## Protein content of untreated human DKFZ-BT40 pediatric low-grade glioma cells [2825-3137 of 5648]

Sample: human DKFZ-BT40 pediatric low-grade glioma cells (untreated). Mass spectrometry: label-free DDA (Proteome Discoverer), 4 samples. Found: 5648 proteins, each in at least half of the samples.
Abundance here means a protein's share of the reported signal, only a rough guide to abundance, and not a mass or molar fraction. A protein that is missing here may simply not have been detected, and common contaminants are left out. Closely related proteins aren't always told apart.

2825. ATP6V1G1 (V-type proton ATPase subunit G 1)	16 ppm
2826. CYP20A1 (Cytochrome P450 20A1)	16 ppm
2827. RRP15 (RRP15-like protein)	16 ppm
2828. SMNDC1 (Survival of motor neuron-related-splicing factor 30)	16 ppm
2829. TCIRG1 (V-type proton ATPase 116 kDa subunit a 3)	16 ppm
2830. ZW10 (Centromere/kinetochore protein zw10 homolog)	16 ppm
2831. BCAT2 (Branched-chain-amino-acid aminotransferase, mitochondrial)	16 ppm
2832. DNAAF5 (Dynein axonemal assembly factor 5)	16 ppm
2833. ZGPAT (Zinc finger CCCH-type with G patch domain-containing protein)	16 ppm
2834. TNFAIP2 (Tumor necrosis factor alpha-induced protein 2)	16 ppm
2835. EMC7 (Endoplasmic reticulum membrane protein complex subunit 7)	16 ppm
2836. SPR (Sepiapterin reductase)	16 ppm
2837. CCDC97 (Coiled-coil domain-containing protein 97)	16 ppm
2838. STX16 (Syntaxin-16)	16 ppm
2839. TMEM205 (Transmembrane protein 205)	16 ppm
2840. SNAPIN (SNARE-associated protein Snapin)	16 ppm
2841. MAK16 (Protein MAK16 homolog)	16 ppm
2842. ALAD (Delta-aminolevulinic acid dehydratase)	16 ppm
2843. TXNRD2 (Thioredoxin reductase 2, mitochondrial)	16 ppm
2844. KRI1 (Protein KRI1 homolog)	16 ppm
2845. UBQLN2 (Ubiquilin-2)	16 ppm
2846. ARL2 (ADP-ribosylation factor-like protein 2)	16 ppm
2847. ATP2C1 (Calcium-transporting ATPase type 2C member 1)	16 ppm
2848. ARL6IP4 (ADP-ribosylation factor-like protein 6-interacting protein 4)	16 ppm
2849. ACOX1 (Peroxisomal acyl-coenzyme A oxidase 1)	16 ppm
2850. ADNP (Activity-dependent neuroprotector homeobox protein)	16 ppm
2851. LSM4 (U6 snRNA-associated Sm-like protein LSm4)	16 ppm
2852. YARS2 (Tyrosine--tRNA ligase, mitochondrial)	16 ppm
2853. UTP18 (U3 small nucleolar RNA-associated protein 18 homolog)	16 ppm
2854. HSD17B11 (Estradiol 17-beta-dehydrogenase 11)	16 ppm
2855. TAOK3 (Serine/threonine-protein kinase TAO3)	16 ppm
2856. AGAP3 (Arf-GAP with GTPase, ANK repeat and PH domain-containing protein 3)	16 ppm
2857. RSAD2 (S-adenosylmethionine-dependent nucleotide dehydratase RSAD2)	16 ppm
2858. METAP2 (Methionine aminopeptidase 2)	16 ppm
2859. PHACTR4 (Phosphatase and actin regulator 4)	16 ppm
2860. TMEM35A (Novel acetylcholine receptor chaperone)	16 ppm
2861. SLC2A1 (Solute carrier family 2, facilitated glucose transporter member 1)	16 ppm
2862. SENP3 (Sentrin-specific protease 3)	16 ppm
2863. NOL11 (Nucleolar protein 11)	16 ppm
2864. EIF4E2 (Eukaryotic translation initiation factor 4E type 2)	16 ppm
2865. DPYD (Dihydropyrimidine dehydrogenase [NADP(+)])	16 ppm
2866. ARFGAP1 (ADP-ribosylation factor GTPase-activating protein 1)	16 ppm
2867. CNOT3 (CCR4-NOT transcription complex subunit 3)	15 ppm
2868. MECR (Enoyl-[acyl-carrier-protein] reductase, mitochondrial)	15 ppm
2869. WDFY1 (WD repeat and FYVE domain-containing protein 1)	15 ppm
2870. MRPL46 (Large ribosomal subunit protein mL46)	15 ppm
2871. AATF (Protein AATF)	15 ppm
2872. MAPK14 (Mitogen-activated protein kinase 14)	15 ppm
2873. N4BP1 (NEDD4-binding protein 1)	15 ppm
2874. HSD17B8 ((3R)-3-hydroxyacyl-CoA dehydrogenase)	15 ppm
2875. KIDINS220 (Kinase D-interacting substrate of 220 kDa)	15 ppm
2876. MEPCE (7SK snRNA methylphosphate capping enzyme)	15 ppm
2877. TAP2 (Antigen peptide transporter 2)	15 ppm
2878. CFDP1 (Craniofacial development protein 1)	15 ppm
2879. DCAF13 (DDB1- and CUL4-associated factor 13)	15 ppm
2880. ELP3 (Elongator complex protein 3)	15 ppm
2881. YKT6 (Synaptobrevin homolog YKT6)	15 ppm
2882. SFMBT2 (Scm-like with four MBT domains protein 2)	15 ppm
2883. AKAP8L (A-kinase anchor protein 8-like)	15 ppm
2884. UBAP2 (Ubiquitin-associated protein 2)	15 ppm
2885. ZMYND8 (MYND-type zinc finger-containing chromatin reader ZMYND8)	15 ppm
2886. ARMC1 (Armadillo repeat-containing protein 1)	15 ppm
2887. CXCL6 (C-X-C motif chemokine 6)	15 ppm
2888. UTP4 (U3 small nucleolar RNA-associated protein 4 homolog)	15 ppm
2889. TACO1 (Translational activator of cytochrome c oxidase 1)	15 ppm
2890. PLXNA2 (Plexin-A2)	15 ppm
2891. TRA2A (Transformer-2 protein homolog alpha)	15 ppm
2892. MRPS35 (Small ribosomal subunit protein mS35)	15 ppm
2893. CDC42EP1 (Cdc42 effector protein 1)	15 ppm
2894. SLC30A7 (Zinc transporter 7)	15 ppm
2895. P3H4 (Endoplasmic reticulum protein SC65)	15 ppm
2896. TIMM8A (Mitochondrial import inner membrane translocase subunit Tim8 A)	15 ppm
2897. FUNDC2 (FUN14 domain-containing protein 2)	15 ppm
2898. DDI2 (Protein DDI1 homolog 2)	15 ppm
2899. SLC35B2 (Adenosine 3'-phospho 5'-phosphosulfate transporter 1)	15 ppm
2900. HCCS (Holocytochrome c-type synthase)	15 ppm
2901. NID2 (Nidogen-2)	15 ppm
2902. CIAO1 (Probable cytosolic iron-sulfur protein assembly protein CIAO1)	15 ppm
2903. HIF1AN (Hypoxia-inducible factor 1-alpha inhibitor)	15 ppm
2904. GEMIN4 (Gem-associated protein 4)	15 ppm
2905. BRD3 (Bromodomain-containing protein 3)	15 ppm
2906. GATAD2B (Transcriptional repressor p66-beta)	15 ppm
2907. MSRA (Mitochondrial peptide methionine sulfoxide reductase)	15 ppm
2908. TACC1 (Transforming acidic coiled-coil-containing protein 1)	15 ppm
2909. PPP6R3 (Serine/threonine-protein phosphatase 6 regulatory subunit 3)	15 ppm
2910. MRPL58 (Large ribosomal subunit protein mL62)	15 ppm
2911. CDKN2AIP (CDKN2A-interacting protein)	15 ppm
2912. MECP2 (Methyl-CpG-binding protein 2)	15 ppm
2913. PBK (Lymphokine-activated killer T-cell-originated protein kinase)	15 ppm
2914. GNAQ (Guanine nucleotide-binding protein G(q) subunit alpha)	15 ppm
2915. GMPPB (Mannose-1-phosphate guanylyltransferase catalytic subunit beta)	15 ppm
2916. MVD (Diphosphomevalonate decarboxylase)	15 ppm
2917. RASA1 (Ras GTPase-activating protein 1)	15 ppm
2918. COPS7B (COP9 signalosome complex subunit 7b)	15 ppm
2919. SLC38A2 (Sodium-coupled neutral amino acid symporter 2)	15 ppm
2920. CEBPB (CCAAT/enhancer-binding protein beta)	15 ppm
2921. MCCC1 (Methylcrotonoyl-CoA carboxylase subunit alpha, mitochondrial)	15 ppm
2922. SEPTIN10 (Septin-10)	15 ppm
2923. NPEPL1 (Probable aminopeptidase NPEPL1)	15 ppm
2924. STXBP3 (Syntaxin-binding protein 3)	15 ppm
2925. WDR33 (pre-mRNA 3' end processing protein WDR33)	15 ppm
2926. TMEM167A (Protein kish-A)	15 ppm
2927. NCKIPSD (NCK-interacting protein with SH3 domain)	15 ppm
2928. AURKB (Aurora kinase B)	15 ppm
2929. ATP6V0A1 (V-type proton ATPase 116 kDa subunit a 1)	15 ppm
2930. LRWD1 (Leucine-rich repeat and WD repeat-containing protein 1)	15 ppm
2931. PLEKHA4 (Pleckstrin homology domain-containing family A member 4)	15 ppm
2932. RGS10 (Regulator of G-protein signaling 10)	15 ppm
2933. VPS18 (Vacuolar protein sorting-associated protein 18 homolog)	15 ppm
2934. COL4A2 (Collagen alpha-2(IV) chain)	14 ppm
2935. ITSN1 (Intersectin-1)	14 ppm
2936. AKAP8 (A-kinase anchor protein 8)	14 ppm
2937. SRPX (Sushi repeat-containing protein SRPX)	14 ppm
2938. NLN (Neurolysin, mitochondrial)	14 ppm
2939. WDR26 (WD repeat-containing protein 26)	14 ppm
2940. C8orf82 (UPF0598 protein C8orf82)	14 ppm
2941. BTAF1 (TATA-binding protein-associated factor 172)	14 ppm
2942. PPM1A (Protein phosphatase 1A)	14 ppm
2943. PTBP3 (Polypyrimidine tract-binding protein 3)	14 ppm
2944. MRPL2 (Large ribosomal subunit protein uL2m)	14 ppm
2945. NFIC (Nuclear factor 1 C-type)	14 ppm
2946. RABGGTA (Geranylgeranyl transferase type-2 subunit alpha)	14 ppm
2947. SREK1 (Splicing regulatory glutamine/lysine-rich protein 1)	14 ppm
2948. SORBS3 (Vinexin)	14 ppm
2949. S1PR1 (Sphingosine 1-phosphate receptor 1)	14 ppm
2950. TSNAX (Translin-associated protein X)	14 ppm
2951. CNPY4 (Protein canopy homolog 4)	14 ppm
2952. SYNRG (Synergin gamma)	14 ppm
2953. NUMB (Protein numb homolog)	14 ppm
2954. EXOC5 (Exocyst complex component 5)	14 ppm
2955. PHC2 (Polyhomeotic-like protein 2)	14 ppm
2956. ABRACL (Costars family protein ABRACL)	14 ppm
2957. CCNY (Cyclin-Y)	14 ppm
2958. DOK1 (Docking protein 1)	14 ppm
2959. MYCBP2 (E3 ubiquitin-protein ligase MYCBP2)	14 ppm
2960. KLHL42 (Kelch-like protein 42)	14 ppm
2961. STUB1 (E3 ubiquitin-protein ligase CHIP)	14 ppm
2962. BAIAP2L1 (BAR/IMD domain-containing adapter protein 2-like 1)	14 ppm
2963. MZT2B (Mitotic-spindle organizing protein 2B)	14 ppm
2964. SAP18 (Histone deacetylase complex subunit SAP18)	14 ppm
2965. MEN1 (Menin)	14 ppm
2966. PHF3 (PHD finger protein 3)	14 ppm
2967. CLUH (Clustered mitochondria protein homolog)	14 ppm
2968. KPNA1 (Importin subunit alpha-5)	14 ppm
2969. EPN1 (Epsin-1)	14 ppm
2970. POLD2 (DNA polymerase delta subunit 2)	14 ppm
2971. CLEC11A (C-type lectin domain family 11 member A)	14 ppm
2972. NFIX (Nuclear factor 1 X-type)	14 ppm
2973. PLEKHO2 (Pleckstrin homology domain-containing family O member 2)	14 ppm
2974. AQR (RNA helicase aquarius)	14 ppm
2975. RBM19 (Probable RNA-binding protein 19)	14 ppm
2976. ERI3 (ERI1 exoribonuclease 3)	14 ppm
2977. BCAR1 (Breast cancer anti-estrogen resistance protein 1)	14 ppm
2978. DTNA (Dystrobrevin alpha)	14 ppm
2979. MGAT2 (Alpha-1,6-mannosyl-glycoprotein 2-beta-N-acetylglucosaminyltransferase)	14 ppm
2980. GSK3B (Glycogen synthase kinase-3 beta)	14 ppm
2981. GNL2 (Nucleolar GTP-binding protein 2)	14 ppm
2982. RANBP10 (Ran-binding protein 10)	14 ppm
2983. NUDCD2 (NudC domain-containing protein 2)	14 ppm
2984. TRMT6 (tRNA (adenine(58)-N(1))-methyltransferase non-catalytic subunit TRM6)	14 ppm
2985. TXN2 (Thioredoxin, mitochondrial)	14 ppm
2986. ASAP2 (Arf-GAP with SH3 domain, ANK repeat and PH domain-containing protein 2)	14 ppm
2987. CHKB (Choline/ethanolamine kinase)	14 ppm
2988. STING1 (Stimulator of interferon genes protein)	14 ppm
2989. PPP2R1B (Serine/threonine-protein phosphatase 2A 65 kDa regulatory subunit A beta isoform)	14 ppm
2990. ARSB (Arylsulfatase B)	14 ppm
2991. LRRC8A (Volume-regulated anion channel subunit LRRC8A)	14 ppm
2992. FARP1 (FERM, ARHGEF and pleckstrin domain-containing protein 1)	14 ppm
2993. SYAP1 (Synapse-associated protein 1)	14 ppm
2994. TATDN1 (Deoxyribonuclease TATDN1)	14 ppm
2995. ARFGAP3 (ADP-ribosylation factor GTPase-activating protein 3)	14 ppm
2996. TMED1 (Transmembrane emp24 domain-containing protein 1)	14 ppm
2997. MYO1E (Unconventional myosin-Ie)	14 ppm
2998. ENPP1 (Ectonucleotide pyrophosphatase/phosphodiesterase family member 1)	14 ppm
2999. ANTXR2 (Anthrax toxin receptor 2)	14 ppm
3000. TBL1X (F-box-like/WD repeat-containing protein TBL1X)	14 ppm
3001. COL14A1 (Collagen alpha-1(XIV) chain)	14 ppm
3002. MRRF (Ribosome-recycling factor, mitochondrial)	13 ppm
3003. HSPA14 (Heat shock 70 kDa protein 14)	13 ppm
3004. PLEKHG5 (Pleckstrin homology domain-containing family G member 5)	13 ppm
3005. NAV1 (Neuron navigator 1)	13 ppm
3006. DDX20 (Probable ATP-dependent RNA helicase DDX20)	13 ppm
3007. PSMG1 (Proteasome assembly chaperone 1)	13 ppm
3008. CCNK (Cyclin-K)	13 ppm
3009. ZNF121 (Zinc finger protein 121)	13 ppm, found in 3 of 4
3010. DDX60 (Probable ATP-dependent RNA helicase DDX60)	13 ppm
3011. USP15 (Ubiquitin carboxyl-terminal hydrolase 15)	13 ppm
3012. USP28 (Ubiquitin carboxyl-terminal hydrolase 28)	13 ppm
3013. STK10 (Serine/threonine-protein kinase 10)	13 ppm
3014. DNAJB14 (DnaJ homolog subfamily B member 14)	13 ppm
3015. DR1 (Protein Dr1)	13 ppm
3016. CDK4 (Cyclin-dependent kinase 4)	13 ppm
3017. POP1 (Ribonucleases P/MRP protein subunit POP1)	13 ppm
3018. HOMER3 (Homer protein homolog 3)	13 ppm
3019. ACAD11 (Acyl-CoA dehydrogenase family member 11)	13 ppm
3020. NFU1 (NFU1 iron-sulfur cluster scaffold homolog, mitochondrial)	13 ppm
3021. GNB4 (Guanine nucleotide-binding protein subunit beta-4)	13 ppm
3022. SPTLC2 (Serine palmitoyltransferase 2)	13 ppm
3023. RACGAP1 (Rac GTPase-activating protein 1)	13 ppm
3024. POLR2G (DNA-directed RNA polymerase II subunit RPB7)	13 ppm
3025. SNX5 (Sorting nexin-5)	13 ppm
3026. EPM2AIP1 (EPM2A-interacting protein 1)	13 ppm
3027. DUSP3 (Dual specificity protein phosphatase 3)	13 ppm
3028. MRPS34 (Small ribosomal subunit protein mS34)	13 ppm
3029. ESF1 (ESF1 homolog)	13 ppm
3030. MBD3 (Methyl-CpG-binding domain protein 3)	13 ppm
3031. ZC3H4 (Zinc finger CCCH domain-containing protein 4)	13 ppm
3032. ATAD3B (ATPase family AAA domain-containing protein 3B)	13 ppm
3033. ASPM (Abnormal spindle-like microcephaly-associated protein)	13 ppm
3034. TIGAR (Fructose-2,6-bisphosphatase TIGAR)	13 ppm
3035. FASTKD5 (FAST kinase domain-containing protein 5, mitochondrial)	13 ppm
3036. PLEKHF1 (Pleckstrin homology domain-containing family F member 1)	13 ppm
3037. STK3 (Serine/threonine-protein kinase 3)	13 ppm
3038. FADS2 (Acyl-CoA 6-desaturase)	13 ppm
3039. EOGT (EGF domain-specific O-linked N-acetylglucosamine transferase)	13 ppm
3040. STOM (Stomatin)	13 ppm
3041. RBMS1 (RNA-binding motif, single-stranded-interacting protein 1)	13 ppm
3042. KIF2A (Kinesin-like protein KIF2A)	13 ppm
3043. CUTC (Copper homeostasis protein cutC homolog)	13 ppm
3044. UHRF2 (E3 ubiquitin-protein ligase UHRF2)	13 ppm
3045. ENOPH1 (Enolase-phosphatase E1)	13 ppm
3046. NRGN (Neurogranin)	13 ppm
3047. SUN1 (SUN domain-containing protein 1)	13 ppm
3048. RAB12 (Ras-related protein Rab-12)	13 ppm
3049. ARHGEF12 (Rho guanine nucleotide exchange factor 12)	13 ppm
3050. PMM2 (Phosphomannomutase 2)	13 ppm
3051. CIC (Protein capicua homolog)	13 ppm
3052. MTCL1 (Microtubule cross-linking factor 1)	13 ppm
3053. SFXN4 (Sideroflexin-4)	13 ppm
3054. RBMX2 (RNA-binding motif protein, X-linked 2)	13 ppm
3055. MEAK7 (MTOR-associated protein MEAK7)	13 ppm
3056. FAM114A2 (Protein FAM114A2)	13 ppm
3057. SPECC1L (Cytospin-A)	13 ppm
3058. RND3 (Rho-related GTP-binding protein RhoE)	13 ppm
3059. CORO2B (Coronin-2B)	13 ppm
3060. CD2AP (CD2-associated protein)	13 ppm
3061. BCKDHB (2-oxoisovalerate dehydrogenase subunit beta, mitochondrial)	13 ppm
3062. GAMT (Guanidinoacetate N-methyltransferase)	13 ppm
3063. ZFHX3 (Zinc finger homeobox protein 3)	13 ppm
3064. ITPR2 (Inositol 1,4,5-trisphosphate-gated calcium channel ITPR2)	13 ppm
3065. RING1 (E3 ubiquitin-protein ligase RING1)	13 ppm
3066. NELFCD (Negative elongation factor C/D)	13 ppm
3067. MT1X (Metallothionein-1X)	13 ppm
3068. RRP12 (RRP12-like protein)	13 ppm
3069. CTSS (Cathepsin S)	13 ppm
3070. GUF1 (Translation factor GUF1, mitochondrial)	13 ppm
3071. NUDT9 (ADP-ribose pyrophosphatase, mitochondrial)	13 ppm
3072. SIRT1 (NAD-dependent protein deacetylase sirtuin-1)	13 ppm
3073. KRR1 (KRR1 small subunit processome component homolog)	13 ppm
3074. TRMT1 (tRNA (guanine(26)-N(2))-dimethyltransferase)	13 ppm
3075. ELMO2 (Engulfment and cell motility protein 2)	13 ppm
3076. NEK9 (Serine/threonine-protein kinase Nek9)	13 ppm
3077. H1-0 (Histone H1.0)	13 ppm
3078. GSDME (Gasdermin-E)	13 ppm
3079. PPP1R9B (Neurabin-2)	12 ppm
3080. TCF20 (Transcription factor 20)	12 ppm
3081. GTPBP4 (GTP-binding protein 4)	12 ppm
3082. CCDC9B (Coiled-coil domain-containing protein 9B)	12 ppm
3083. COPS7A (COP9 signalosome complex subunit 7a)	12 ppm
3084. KLC2 (Kinesin light chain 2)	12 ppm
3085. ZNF428 (Zinc finger protein 428)	12 ppm
3086. FADD (FAS-associated death domain protein)	12 ppm
3087. DLGAP4 (Disks large-associated protein 4)	12 ppm
3088. PPP2CA (Serine/threonine-protein phosphatase 2A catalytic subunit alpha isoform)	12 ppm
3089. NOSIP (Nitric oxide synthase-interacting protein)	12 ppm
3090. RRP1B (Ribosomal RNA processing protein 1 homolog B)	12 ppm
3091. CHD1 (Chromodomain-helicase-DNA-binding protein 1)	12 ppm
3092. MRPS28 (Small ribosomal subunit protein bS1m)	12 ppm
3093. SDHC (Succinate dehydrogenase cytochrome b560 subunit, mitochondrial)	12 ppm
3094. MRPL17 (Large ribosomal subunit protein bL17m)	12 ppm
3095. PPIC (Peptidyl-prolyl cis-trans isomerase C)	12 ppm
3096. PLSCR1 (Phospholipid scramblase 1)	12 ppm
3097. FKBP11 (Peptidyl-prolyl cis-trans isomerase FKBP11)	12 ppm
3098. NT5DC1 (5'-nucleotidase domain-containing protein 1)	12 ppm
3099. GLYR1 (Cytokine-like nuclear factor N-PAC)	12 ppm
3100. SERPINB8 (Serpin B8)	12 ppm
3101. GPATCH8 (G patch domain-containing protein 8)	12 ppm
3102. ZEB1 (Zinc finger E-box-binding homeobox 1)	12 ppm
3103. ENO3 (Beta-enolase)	12 ppm
3104. NUDT3 (Diphosphoinositol polyphosphate phosphohydrolase 1)	12 ppm
3105. HGH1 (Protein HGH1 homolog)	12 ppm
3106. MAIP1 (m-AAA protease-interacting protein 1, mitochondrial)	12 ppm
3107. AP1S1 (AP-1 complex subunit sigma-1A)	12 ppm
3108. ZFAND1 (AN1-type zinc finger protein 1)	12 ppm
3109. DDX51 (ATP-dependent RNA helicase DDX51)	12 ppm
3110. USP24 (Ubiquitin carboxyl-terminal hydrolase 24)	12 ppm
3111. TK1 (Thymidine kinase, cytosolic)	12 ppm
3112. WASHC4 (WASH complex subunit 4)	12 ppm
3113. ATP6V1H (V-type proton ATPase subunit H)	12 ppm
3114. NUP210 (Nuclear pore membrane glycoprotein 210)	12 ppm
3115. ZNRD2 (Protein ZNRD2)	12 ppm
3116. EHBP1L1 (EH domain-binding protein 1-like protein 1)	12 ppm
3117. SH3BP1 (SH3 domain-binding protein 1)	12 ppm
3118. OXR1 (Oxidation resistance protein 1)	12 ppm
3119. WDR75 (WD repeat-containing protein 75)	12 ppm
3120. ADISSP (Adipose-secreted signaling protein)	12 ppm
3121. POLR2D (DNA-directed RNA polymerase II subunit RPB4)	12 ppm
3122. DLG1 (Disks large homolog 1)	12 ppm
3123. TASOR (Protein TASOR)	12 ppm
3124. ARMC6 (Armadillo repeat-containing protein 6)	12 ppm
3125. CRIP2 (Cysteine-rich protein 2)	12 ppm
3126. EHMT2 (Histone-lysine N-methyltransferase EHMT2)	12 ppm
3127. PLD1 (Phospholipase D1)	12 ppm
3128. CYP27A1 (Sterol 26-hydroxylase, mitochondrial)	12 ppm
3129. SPCS1 (Signal peptidase complex subunit 1)	12 ppm
3130. PABPC3 (Polyadenylate-binding protein 3)	12 ppm
3131. RANBP9 (Ran-binding protein 9)	12 ppm
3132. WARS2 (Tryptophan--tRNA ligase, mitochondrial)	12 ppm
3133. ARL6IP1 (ADP-ribosylation factor-like protein 6-interacting protein 1)	12 ppm
3134. ATG3 (Ubiquitin-like-conjugating enzyme ATG3)	12 ppm
3135. TRIM21 (E3 ubiquitin-protein ligase TRIM21)	12 ppm
3136. SETX (Probable helicase senataxin)	12 ppm
3137. WDR3 (WD repeat-containing protein 3)	12 ppm